## SSC5D Soluble scavenger receptor cysteine-rich domain-containing protein SSC5D, Macaca mulatta

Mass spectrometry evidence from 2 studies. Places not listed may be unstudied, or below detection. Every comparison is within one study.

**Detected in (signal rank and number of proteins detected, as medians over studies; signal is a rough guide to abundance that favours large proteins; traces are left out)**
aortic arch  no. 2000 of 4800 (1 study)
facial skin  no. 2300 of 3400 (1 study)
carotid artery  no. 2900 of 4500 (1 study)
skin of back  no. 3200 of 5300 (1 study)
fallopian tube  no. 4300 of 6400 (1 study)

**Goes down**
albumin-depleted amniotic fluid from pregnant rhesus macaques | gestation day 110 vs day 85 | 2.1× (n=7)
albumin-depleted amniotic fluid from pregnant rhesus macaques | gestation day 135 vs day 85 | 2.8× (n=7)